Proteome response of Salmonella Typhimurium to 1 mM indole

Salmonella Typhimurium SL1344 was subcultured for 4 h in high-salt Luria broth, with 1 mM indole or with DMSO vehicle. Indole, which gut bacteria make from tryptophan, is reported to dampen expression of the Salmonella pathogenicity island 1 (SPI-1) type III secretion system that drives invasion of intestinal epithelial cells. It may act partly by dissipating the proton motive force across the bacterial membrane.

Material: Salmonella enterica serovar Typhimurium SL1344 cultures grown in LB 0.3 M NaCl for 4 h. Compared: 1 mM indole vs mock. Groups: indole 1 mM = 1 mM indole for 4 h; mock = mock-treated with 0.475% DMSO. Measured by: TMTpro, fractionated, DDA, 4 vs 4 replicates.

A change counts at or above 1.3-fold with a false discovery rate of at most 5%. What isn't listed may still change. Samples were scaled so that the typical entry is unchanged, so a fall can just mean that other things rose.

Of 2446 proteins tested, 136 were higher and 183 lower in “indole 1 mM” than in “mock”.

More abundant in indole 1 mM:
Gene or accession	Protein name	Fold	Consistent replicates	q
yciG	conserved hypothetical protein	4.5×	4/4	2e-06
ymdF	conserved hypothetical protein	4.1×	4/4	2e-06
FQ312003.1_prot_CBW17538.1_1442	conserved hypothetical protein	4.1×	4/4	2e-06
cadA	lysine decarboxylase	2.8×	4/4	0.0006
FQ312003.1_prot_CBW17564.1_1468	hypothetical secreted hydrolase	2.4×	4/4	0.0001
FQ312003.1_prot_CBW16892.1_793	HlyD-family secretion protein	2.3×	4/4	0.0004
ybhS	hypothetical inner membrane protein	2×	4/4	0.002
katN	catalase	2×	4/4	0.001
FQ312003.1_prot_CBW16455.1_355	probable terminal oxidase subunit I	1.9×	3/3	0.001
FQ312003.1_prot_CBW17554.1_1458	outer membrane protein	1.8×	4/4	0.001
FQ312003.1_prot_CBW17583.1_1487	glycogen debranching protein	1.8×	4/4	0.0001
FQ312003.1_prot_CBW17584.1_1488	hypothetical hydrolase	1.8×	4/4	0.0002
xylR	xylose operon regulatory protein	1.7×	4/4	0.003
yciE	conserved hypothetical protein	1.7×	4/4	0.0001
FQ312003.1_prot_CBW17585.1_1489	hypothetical hydrolase	1.7×	4/4	0.0007
poxB	pyruvate dehydrogenase	1.7×	4/4	0.0004
FQ312003.1_prot_CBW17291.1_1192	hypothetical membrane protein	1.6×	4/4	0.001
yigI	conserved hypothetical protein	1.6×	4/4	0.005
FQ312003.1_prot_CBW20539.1_4453	hypothetical aldehyde dehydrogenase	1.6×	4/4	0.0005
hutH	histidine ammonia-lyase	1.6×	4/4	0.002
ybdR	hypothetical zinc-dependant alcohol dehydrogenase	1.6×	4/4	0.005
acnA	aconitate hydratase 1 (citrate hydro-lyase 1)	1.6×	4/4	0.0002
bfr	bacterioferritin	1.6×	4/4	0.009
ramR	Regulation of MDR efflux	1.6×	4/4	0.0002
FQ312003.1_prot_CBW20265.1_4178	hypothetical exported protein	1.6×	4/4	0.005
FQ312003.1_prot_CBW18011.2_1916	conserved hypothetical protein	1.6×	4/4	0.003
ybhF	hypothetical ABC transporter ATP-binding protein	1.6×	4/4	0.0006
rpoS	RNA polymerase sigma subuni	1.6×	4/4	0.0005
yciF	conserved hypothetical protein	1.6×	4/4	0.0002
selB	selenocysteine-specific elongation factor	1.6×	4/4	0.005
FQ312003.1_prot_CBW18475.1_2382	hypothetical decarboxylase	1.6×	4/4	0.0006
dadA	D-amino acid dehydrogenase small subunit	1.6×	4/4	0.0009
nifJ	pyruvate	1.6×	4/4	0.0006
yhjD	hypothetical membrane protein	1.6×	4/4	0.003
FQ312003.1_prot_CBW17132.1_1033	hypothetical exported protein	1.6×	3/3	0.04
smvA	methyl viologen resistance protein SmvA	1.5×	3/3	0.03
gcd	glucose dehydrogenase	1.5×	4/4	0.004
aceE	pyruvate dehydrogenase E1 component	1.5×	4/4	0.001
nrdE	ribonucleoside-diphosphate reductase 2 alpha chain	1.5×	4/4	0.03
FQ312003.1_prot_CBW17292.1_1193	conserved hypothetical protein	1.5×	4/4	0.002
sufD	conserved hypothetical protein	1.5×	4/4	0.02
ybiO	hypothetical membrane protein	1.5×	4/4	0.001
slsA	conserved hypothetical protein	1.5×	4/4	0.0009
yhbO	conserved hypothetical protein	1.5×	4/4	0.0003
katE	catalase HPII	1.5×	4/4	0.01
yecD	hypothetical hydrolase	1.5×	4/4	0.001
yohF	hypothetical oxidoreductase	1.5×	4/4	0.0009
deoB	phosphopentomutase	1.5×	4/4	0.0003
ygaM	conserved hypothetical protein	1.5×	4/4	0.0009
yncD	probable TonB-dependent receptor YncD precursor	1.5×	4/4	0.004
narZ	respiratory nitrate reductase 2 alpha chain	1.5×	4/4	0.003
mdlB	hypothetical ABC transporter ATP-binding membrane protein	1.5×	2/2	0.04
FQ312003.1_prot_CBW17518.1_1422	hypothetical ABC transporter periplasmic binding protein	1.5×	4/4	0.01
fbaB	fructose-bisphosphate aldolase class I	1.5×	4/4	0.002
FQ312003.1_prot_CBW17818.1_1723	hypothetical glutamate dehydrogenase	1.5×	4/4	0.0008
entE	2,3-dihydroxybenzoate-AMP ligase	1.5×	3/3	0.03
yghA	possible oxidoreductase	1.5×	4/4	0.003
malZ	maltodextrin glucosidase	1.5×	4/4	0.002
entF	enterobactin synthetase component F	1.4×	4/4	0.04
narY	respiratory nitrate reductase 2 beta chain	1.4×	4/4	0.003
ybhR	hypothetical inner membrane protein	1.4×	4/4	0.001
tal	Transaldolase	1.4×	4/4	0.001
treF	cytoplasmic trehalase	1.4×	4/4	0.003
cyoB	cytochrome o ubiquinol oxidase subunit I	1.4×	4/4	0.002
yncB	hypothetical NADP-dependent oxidoreductase	1.4×	4/4	0.001
gltA	citrate synthase	1.4×	4/4	0.0008
gltJ	glutamate/aspartate transport system permease protein GltJ	1.4×	4/4	0.02
ycfQ	hypothetical TetR-family regulatory protein	1.4×	4/4	0.02
yfdC	hypothetical membrane protein	1.4×	2/2	0.02
FQ312003.1_prot_CBW17516.1_1420	hypothetical ABC transporter ATP/GTP-binding protein	1.4×	4/4	0.005
aceB	malate synthase A	1.4×	4/4	0.0009
ygaF	hypothetical GAB DTP gene cluster repressor	1.4×	4/4	0.002
argDa	Acetylornithine/succinyldiaminopimelate aminotransferase	1.4×	4/4	0.002
astD	succinylglutamic semialdehyde dehydrogenase	1.4×	4/4	0.002
yfjG	conserved hypothetical protein	1.4×	4/4	0.03
opdB	oligopeptidase	1.4×	4/4	0.002
kefB	glutathione-regulated potassium-efflux system protein (K(+)/H(+)antiporter)	1.4×	4/4	0.02
otsB	Trehalose-phosphate phosphatase	1.4×	4/4	0.0009
acs	acetyl-coenzyme A synthetase	1.4×	4/4	0.004
udp	uridine phosphorylase	1.4×	4/4	0.0006
ygiR	conserved hypothetical protein	1.4×	4/4	0.006
FQ312003.1_prot_CBW16965.1_866	conserved hypothetical protein	1.4×	4/4	0.005
nemA	N-ethylmaleimide reductase	1.4×	4/4	0.002
sdhA	succinate dehydrogenase flavoprotein subunit	1.4×	4/4	0.004
zntB	hypothetical membrane transport protein	1.4×	4/4	0.03
malF	maltose transport inner membrane protein	1.4×	4/4	0.007
gntT	high-affinity gluconate transporter	1.4×	4/4	0.005
adhP	alcohol dehydrogenase	1.4×	4/4	0.002
ybiH	hypothetical tetR-family transcriptional regulator	1.4×	4/4	0.02
putA		1.4×	4/4	0.002
otsA	Trehalose-6-phosphate synthase	1.4×	4/4	0.001
yeaG	conserved hypothetical protein	1.4×	4/4	0.004
narG	respiratory nitrate reductase 1 alpha chain	1.4×	4/4	0.01
mntH	Probable manganese transport protein mntH.	1.4×	4/4	0.03
gdhA	NADP-specific glutamate dehydrogenase	1.4×	4/4	0.0009
FQ312003.1_prot_CBW20512.1_4426	type II restriction enzyme	1.4×	4/4	0.001
treC	trehalose-6-phosphate hydrolase	1.4×	4/4	0.04
fumA	Fumarate hydratase class I, aerobic	1.3×	4/4	0.001
aldB	aldehyde dehydrogenase B	1.3×	4/4	0.001
adhC	alcohol dehydrogenase class III (ec 1.1.1.1) (glutathione-dependent formaldehyde deh	1.3×	4/4	0.004
yoaE	hypothetical membrane protein	1.3×	4/4	0.01
ybdK	conserved hypothetical protein	1.3×	4/4	0.04
FQ312003.1_prot_CBW18248.1_2154	hypothetical n-hydroxybenzoate hydroxylase	1.3×	4/4	0.01
gltK	glutamate/aspartate transport system permease protein GltK	1.3×	4/4	0.008
tktB	transketolase 2	1.3×	4/4	0.0009
purA	adenylosuccinate synthetase	1.3×	4/4	0.0009
deoD	purine nucleoside phosphorylase	1.3×	4/4	0.0009
sodA	manganese superoxide dismutase	1.3×	4/4	0.005
yfcG	hypothetical glutathione-S transferase	1.3×	4/4	0.02
glgX	glycogen operon protein	1.3×	4/4	0.03
cyoA	cytochrome o ubiquinol oxidase subunit II	1.3×	4/4	0.03
acrE	acriflavine resistance protein E (protein envc)	1.3×	4/4	0.004
astA	arginine N-succinyltransferase	1.3×	3/3	0.03
yqjH	conserved hypothetical protein	1.3×	4/4	0.01
yojI	hypothetical ABC transporter ATP-binding protein	1.3×	4/4	0.009
sdhC	succinate dehydrogenase cytochrome b-556 subunit	1.3×	4/4	0.02
hslS	heat shock protein B	1.3×	4/4	0.009
nuoG	NADH dehydrogenase I chain G	1.3×	4/4	0.01
ybhO	hypothetical phospholipase	1.3×	4/4	0.02
ybhB	conserved hypothetical protein	1.3×	4/4	0.01
cfa	cyclopropane-fatty-acyl-phospholipid synthase	1.3×	4/4	0.01
ybaO	hypothetical transcriptional regulator	1.3×	4/4	0.008
hutU	urocanate hydratase	1.3×	4/4	0.009
yhjG	hypothetical membrane protein	1.3×	4/4	0.002
ldhA	D-lactate dehydrogenase	1.3×	4/4	0.006
yggB	hypothetical membrane protein	1.3×	4/4	0.02
acrA	acriflavin resistance protein A precursor	1.3×	4/4	0.002
ydcI	hypothetical LysR-family transcriptional regulatory protein	1.3×	4/4	0.005
blc	hypothetical lipoprotein	1.3×	4/4	0.003
dps	DNA protection during starvation protein	1.3×	4/4	0.02
hslT	heat shock protein A	1.3×	4/4	0.004
htrA	protease DO precursor	1.3×	4/4	0.003
FQ312003.1_prot_CBW17339.1_1240	exported protein	1.3×	4/4	0.01
lpxK	tetraacyldisaccharide 4'-kinase	1.3×	4/4	0.006
sucA	2-oxoglutarate dehydrogenase E1 component	1.3×	4/4	0.005
elaB	conserved hypothetical protein	1.3×	4/4	0.002

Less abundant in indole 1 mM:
Id	Description	Fold	Consistent replicates	q
sicA	type III secretion-associated chaperone	16×	4/4	0.002
sipB	pathogenicity island 1 Type III secretion system effector protein	16×	4/4	2e-06
sipA	Cell invasion protein SipA	11×	4/4	5e-07
invJ	surface presentation of antigens protein (associated with type III secretion and virulence)	11×	4/4	2e-06
sctB1	SPI-1 type 3 secretion system translocon protein SctB	9.9×	4/4	2e-06
sopB		9.8×	4/4	1e-05
sopA	Type III secretion system effector protein SopA-required for invasion and bacterial escape from the SCV	9.6×	4/4	1e-05
spaO	surface presentation of antigens protein (associated with type III secretion and virulence)	9.1×	4/4	9e-06
siiC	hypothetical type-I secretion protein	6.2×	4/4	3e-05
sopE	Type III secretion system effector protein, invasion-associated secreted protein-by rearranging the actin cytoskeleton and disrupting tight junctions	6.1×	2/2	0.002
sipD	pathogenicity island 1 Type III secretion system apparatus-part of the Translocon	5.8×	4/4	3e-05
FQ312003.1_prot_CBW17359.1_1260	hypothetical outer membrane protein	5.5×	4/4	5e-06
prgI	type III secretion system apparatus	5.5×	4/4	1e-05
invH	SPI-1 type 3 secretion system pilotin	5.5×	4/4	0.0004
sctL1	SPI-1 type 3 secretion system stator protein	5.3×	4/4	1e-05
invB	chaperone protein for type III secretion system effectors	5.2×	4/4	3e-06
prgH	type III secretion apparatus component	5.2×	4/4	5e-07
invA	secretory apparatus of type III secretion system	5.1×	4/4	2e-06
siiB	hypothetical integral membrane protein	5×	4/4	3e-05
invC	secretory apparatus ATP synthase (associated with virulence)	4.8×	4/4	2e-06
sopD	Type III secretion system effector protein-involved in bacterial invasion, also promotes secretion or accumulation of fluid	4.8×	3/3	4e-05
hilA	invasion protein regulator	4.7×	4/4	0.0003
siiE	large repetitive protein	4.6×	4/4	0.0003
sptP	Type III secretion system effector protein, Inhibits Cdc42 and Ra	4.1×	4/4	0.002
pduE	diol dehydratase small subunit	3.9×	4/4	0.002
invG	type III secretion system secretory apparatus	3.9×	4/4	2e-06
sirC	Transcriptional regulator SirC	3.9×	2/2	0.002
pduB	hypothetical propanediol utilization protein PduB	3.7×	4/4	0.0004
pduS	propanediol utilization ferredoxin	3.3×	2/2	0.002
slrP	Type III secretion system effector protein, leucine rich repeat-Acts as a ubiquitin ligase for thioredoxin. Also targets the ERdj3 chaperone of mammalian cells	3.2×	4/4	1e-05
dhaB	glycerol dehydratase large subunit	3.2×	4/4	0.0002
pduD	diol dehydratase medium subunit	3.2×	4/4	0.0001
spaP	type III secretion system secretory apparatus	3.2×	3/3	0.002
pipC	cell invasion protein	2.8×	4/4	0.0002
yjiH	hypothetical membrane protein	2.8×	4/4	0.0007
pduA	hypothetical propanediol utilization protein	2.8×	4/4	0.0002
FQ312003.1_prot_CBW19211.1_3119	hypothetical protein	2.8×	4/4	3e-05
pduJ	propanediol utilization protein	2.7×	3/3	0.008
pduG	propanediol utilization protein	2.6×	4/4	0.0005
tdcD	propionate kinase	2.6×	4/4	0.002
FQ312003.1_prot_CBW20529.1_4443	probable aspartate racemase	2.5×	4/4	0.0009
prgK	type III secretion system apparatus	2.5×	4/4	0.0007
pagC	outer membrane invasion protein (PagC)	2.4×	2/2	0.0009
FQ312003.1_prot_CBW17663.1_1567	possible methyltransferase	2.3×	4/4	4e-05
fliS	flagellar protein FliS	2.2×	4/4	3e-05
napB	cytochrome c-type protein NapB precursor	2.1×	3/3	0.0009
potE	putrescine-ornithine antiporter	2×	2/2	0.03
torA	trimethylamine-N-oxide reductase precursor	2×	4/4	0.001
FQ312003.1_prot_CBW18385.1_2291	hypothetical receptor/regulator protein	2×	4/4	0.0007
tdcB	catabolic threonine dehydratase	2×	4/4	0.001
flgI	Flagellar P-ring protein precursor	2×	4/4	0.0003
FQ312003.1_prot_CBW20485.1_4399	arginine deiminase	2×	4/4	3e-05
fliZ	FliZ protein	1.9×	4/4	0.0002
FQ312003.1_prot_CBW17060.1_961	hypothetical bacteriophage lipoprotein	1.9×	4/4	0.001
ilvC	ketol-acid reductoisomerase	1.9×	4/4	0.0003
napC	cytochrome c-type protein NapC	1.9×	2/2	0.006
torC	cytochrome c-type protein	1.9×	4/4	0.0002
iadA	probable isoaspartyl dipeptidase	1.8×	4/4	0.0001
FQ312003.1_prot_CBW17398.1_1299	hypothetical transporter	1.8×	3/3	0.01
fliM	flagellar motor switch protein FliM	1.8×	4/4	0.0006
pgtE	outer membrane protease E	1.8×	4/4	0.002
sdaC	serine transporter	1.8×	4/4	0.002
sbp	periplasmic sulphate binding protein	1.8×	2/2	0.01
caiF	transcriptional activator CaiF	1.8×	2/2	0.03
fliC	flagellin	1.7×	4/4	0.004
FQ312003.1_prot_CBW19287.1_3196	methyl-accepting chemotaxis protein II	1.7×	4/4	0.0003
pduP	hypothetical CoA-dependent proprionaldehyde dehydrogenase	1.7×	4/4	0.009
nanA	N-acetylneuraminate lyase	1.7×	4/4	0.0002
FQ312003.1_prot_CBW20484.1_4398	carbamate kinase	1.7×	4/4	0.0003
fljB	flagellin	1.7×	4/4	0.006
lrhA	NADH dehydrogenase operon transcriptional regulator	1.7×	4/4	0.03
FQ312003.1_prot_CBW17864.1_1769	hypothetical exported protein	1.7×	4/4	0.01
cbiK	sirohydrochlorin cobaltochelatase (ec 4.99.1.3)	1.7×	4/4	0.001
pyrI	aspartate carbamoyltransferase regulatory subunit	1.7×	4/4	0.003
FQ312003.1_prot_CBW20483.1_4397	ornithine carbamoyltransferase	1.6×	4/4	0.0002
rnk	regulator of nucleoside diphosphate kinase	1.6×	4/4	0.003
fliG	flagellar motor switch protein FliG	1.6×	4/4	0.002
cysM	cysteine synthase B	1.6×	2/2	0.03
allA	ureidoglycolate hydrolase	1.6×	4/4	0.03
ccmF2	cytochrome C-type biogenesis protein	1.6×	4/4	0.001
fliI	flagellum-specific ATP synthase	1.6×	4/4	0.006
tcp	methyl-accepting chemotaxis citrate transducer	1.6×	4/4	0.0003
pagP	antimicrobial peptide resistance and lipid A acylation protein	1.6×	2/2	0.01
FQ312003.1_prot_CBW18540.1_2447	hypothetical protein	1.6×	4/4	0.0008
yfbG	hypothetical lipopolysaccharide modification protein	1.6×	4/4	0.0006
FQ312003.1_prot_CBW20482.1_4396	hypothetical membrane protein	1.6×	4/4	0.03
ompF	outer membrane protein F precursor	1.6×	4/4	0.009
FQ312003.1_prot_CBW18044.1_1949	capsid related protein	1.6×	3/3	0.02
motA	motility protein A	1.6×	4/4	0.0009
ompN	outer membrane protein	1.6×	4/4	0.01
flgM	negative regulator of flagellin synthesis (anti-sigma factor)	1.6×	2/2	0.04
FQ312003.1_prot_CBW18371.1_2277	conserved hypothetical protein	1.5×	3/3	0.008
FQ312003.1_prot_CBW20215.1_4128	conserved hypothetical protein	1.5×	4/4	0.03
fliL	flagella biosynthesis protein	1.5×	4/4	0.0006
ompD	Outer membrane protein	1.5×	4/4	0.01
FQ312003.1_prot_CBW19229.1_3137	hypothetical protein	1.5×	4/4	0.006
FQ312003.1_prot_CBW19710.1_3620	hypothetical acetyltransferase	1.5×	4/4	0.002
btuB	vitamin B12 receptor protein	1.5×	4/4	0.0005
hybD	hydrogenase-2 component protein	1.5×	4/4	0.004
cheW	purine binding chemotaxis protein	1.5×	4/4	0.002
yhjA	probable cytochrome c peroxidase	1.5×	4/4	0.0009
udg	UDP-glucose 6-dehydrogenase	1.5×	4/4	0.001
modA	molybdate-binding periplasmic protein precursor	1.5×	4/4	0.0009
kdpB	potassium-transporting ATPase B chain	1.5×	4/4	0.03
FQ312003.1_prot_CBW18066.1_1971	predicted bacteriophage protein	1.5×	3/3	0.006
FQ312003.1_prot_CBW19663.1_3573	hypothetical membrane protein	1.5×	4/4	0.006
fliB	lysine-N-methylase (ec 2.1.1.-) (lysine N-methyltransferase)	1.5×	4/4	0.002
fliF	flagellar basal-body M-ring protein	1.5×	4/4	0.0006
rbsB	D-ribose-binding periplasmic protein	1.5×	4/4	0.005
hupA	histone like DNA-binding protein HU-alpha (NS2) (HU-2)	1.5×	4/4	0.003
narX	nitrate/nitrite sensor protein NarX	1.5×	3/3	0.02
hupB	DNA-binding protein HU-beta	1.5×	4/4	0.002
aer	aerotaxis receptor protein	1.5×	4/4	0.01
FQ312003.1_prot_CBW19225.1_3133	methyl-accepting chemotaxis protein	1.5×	4/4	0.002
hybA	hydrogenase-2 small subunit	1.5×	4/4	0.003
yjaH	conserved hypothetical protein	1.5×	4/4	0.007
pspE	bacteriophage shock protein E precursor	1.5×	4/4	0.006
FQ312003.1_prot_CBW20481.1_4395	hypothetical transcriptional regulator	1.5×	4/4	0.006
flgL	flagellar hook-associated protein 3	1.5×	4/4	0.002
cbiT	precorrin-8W decarboxylase	1.5×	4/4	0.006
cheA	chemotaxis protein CheA	1.4×	4/4	0.001
srfA	virulence protein	1.4×	4/4	0.01
asnA	asparagine synthetase A	1.4×	4/4	0.004
arnT	melittin resistance protein PqaB	1.4×	4/4	0.009
yfbE	hypothetical lipopolysaccharide biosynthesis protein	1.4×	4/4	0.001
srfB	virulence protein	1.4×	4/4	0.002
pmrF	hypothetical lipopolysaccharide modification protein	1.4×	4/4	0.003
cheZ	chemotaxis protein CheZ	1.4×	4/4	0.005
cspE	cold shock-like protein cspE	1.4×	4/4	0.001
hybC	hydrogenase-2 large subunit	1.4×	4/4	0.004
FQ312003.1_prot_CBW17967.1_1872	hypothetical exported protein	1.4×	4/4	0.005
rpoZ	DNA-directed RNA polymerase omega chain	1.4×	4/4	0.0009
traT	conjugative transfer, surface exclusion protein	1.4×	4/4	0.002
yihD	conserved hypothetical protein	1.4×	4/4	0.004
yigQ	hypothetical exported protein	1.4×	4/4	0.01
motB	motility protein B	1.4×	4/4	0.006
flgE	flagellar hook protein FlgE	1.4×	3/3	0.03
cstAa	carbon starvation protein A	1.4×	4/4	0.0009
cbiH	precorrin-3 C17-methyltransferase	1.4×	4/4	0.006
cbiA	Cobyrinic acid A,C-diamide synthase.	1.4×	3/3	0.02
slyA	Transcriptional regulator slyA.	1.4×	4/4	0.007
srfC	virulence protein	1.4×	4/4	0.008
nanT	hypothetical sialic acid transporter	1.4×	3/3	0.02
rplL	50S ribosomal subunit protein L7/L12	1.4×	4/4	0.003
cbiL	cobalt-precorrin-2 C(20)-methyltransferase	1.4×	4/4	0.003
ccmG2	cytochrome C-type biogenesis protein	1.4×	3/3	0.01
hypO	hydrogenase-2 small chain protein	1.4×	4/4	0.03
napA	probable nitrate reductase	1.4×	4/4	0.002
dcuA	anaerobic C4-dicarboxylate transporter	1.4×	4/4	0.02
pyrB	aspartate carbamoyltransferase catalytic subunit	1.4×	4/4	0.006
fliD	flagellar hook associated protein (FliD)	1.4×	4/4	0.002
mglB	D-galactose-binding periplasmic protein precursor	1.4×	4/4	0.003
amiB	N-acetylmuramoyl-L-alanine amidase	1.4×	4/4	0.02
cheM	methyl-accepting chemotaxis protein II	1.4×	4/4	0.002
fliA	RNA polymerase sigma transc	1.4×	4/4	0.02
FQ312003.1_prot_CBW20095.1_4008	hypothetical protein	1.4×	4/4	0.03
ydjN	hypothetical sodium:dicarboxylate symporter	1.4×	3/3	0.006
dksA	dosage-dependent dnaK suppressor protein	1.4×	4/4	0.006
cheR	chemotaxis protein methyltransferase	1.4×	3/3	0.03
yfeC	conserved hypothetical protein	1.4×	4/4	0.02
rps16	30S ribosomal protein S16. Chloroplast 30S ribosomal protein S16.	1.3×	4/4	0.005
miaE	tRNA hydroxylase	1.3×	4/4	0.02
FQ312003.1_prot_CBW18593.2_2501	dimethyl sulfoxide reductase	1.3×	4/4	0.01
glpQ	glycerophosphoryl diester phosphodiesterase periplasmic precursor	1.3×	4/4	0.005
basR	two-component response regulator	1.3×	4/4	0.01
gatY	tagatose-bisphosphate aldolase	1.3×	4/4	0.03
trg	methyl-accepting chemotaxis protein III (mcp-iii) (ribose and galactose chemoreceptor protein)	1.3×	4/4	0.007
ribB	3,4-dihydroxy-2-butanone 4-phosphate synthase	1.3×	4/4	0.002
sfbA	lipoprotein	1.3×	4/4	0.005
ompW	hypothetical outer membrane protein	1.3×	4/4	0.02
nusG	transcription antitermination protein	1.3×	4/4	0.004
fadL	long-chain fatty acid transport protein precursor	1.3×	4/4	0.005
cheB	Chemotaxis response regulator protein-glutamate methylesterase	1.3×	4/4	0.004
FQ312003.1_prot_CBW20339.1_4252	conserved hypothetical protein	1.3×	4/4	0.02
cbiF	precorrin-4 C11-methyltransferase	1.3×	4/4	0.002
ycbB	hypothetical exported protein	1.3×	4/4	0.002
cbiC	precorrin-8X methylmutase	1.3×	4/4	0.02
tdcG	L-serine dehydratase	1.3×	4/4	0.009
hlpA	outer membrane protein OmpH precursor	1.3×	4/4	0.01
rpmD	50S ribosomal subunit protein L30	1.3×	4/4	0.008
tsr	methyl-accepting chemotaxis protein	1.3×	4/4	0.005
rbsD	high affinity ribose transport protein RbsD	1.3×	3/3	0.03
hns	H-NS DNA-binding protein (histone-like protein Hlp-II)	1.3×	4/4	0.003

SPI-1 secretion apparatus proteins, effectors (SipA, SipB, SopA, SopB, SopE) and the master regulator HilA drop several- to more than tenfold. SPI-4 adhesion proteins SiiB, SiiC and SiiE fall along with them, consistent with their shared regulation. Among the modest increases are the stationary-phase sigma factor RpoS, the catalase KatN and the acid-response lysine decarboxylase CadA, suggesting a stress response.